== histidine--tRNA ligase (HARS2) in Sus scrofa [A0A5G2R2B0] ==

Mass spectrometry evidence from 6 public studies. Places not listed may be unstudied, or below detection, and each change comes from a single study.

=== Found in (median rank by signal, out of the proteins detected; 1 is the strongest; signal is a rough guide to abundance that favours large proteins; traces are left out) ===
• anterior pituitary cells: #1400 of 6400 (1 study)
• pancreatic ductal organoids: #1700 of 8300 (1 study)
• pancreas: #2300 of 6900 (1 study)
• left ventricle: #3200 of 5000 (1 study)
• right ventricle: #3200 of 5000 (1 study)
• longissimus dorsi muscle: #3300 of 5100 (1 study)
• pituitary gland: #4000 of 6400 (1 study)

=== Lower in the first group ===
• longissimus dorsi muscle of small-body Lijiang pigs | 6 months vs 0 months old, small-body Lijiang pigs | quantified only in small 0 mo (n=3)